Methanococcus maripaludis atpF (A-type ATP synthase subunit F)

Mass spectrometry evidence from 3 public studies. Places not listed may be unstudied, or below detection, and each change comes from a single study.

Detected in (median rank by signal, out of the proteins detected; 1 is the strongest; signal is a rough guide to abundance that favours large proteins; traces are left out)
cultured cells — no. 300 of 730 (3 studies, 120 to 310)
cultured cells (Methanococcus maripaludis with Desulfovibrio vulgaris) — no. 740 of 3000 (1 study)

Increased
HR2 coculture sample 300 vs ancestral coculture [syntrophic coculture of Methanococcus maripaludis and Desulfovibrio vulgaris]: 2.8× (n=5)
HR2 coculture sample 1000 vs ancestral coculture [syntrophic coculture of Methanococcus maripaludis and Desulfovibrio vulgaris]: 2.3× (n=5)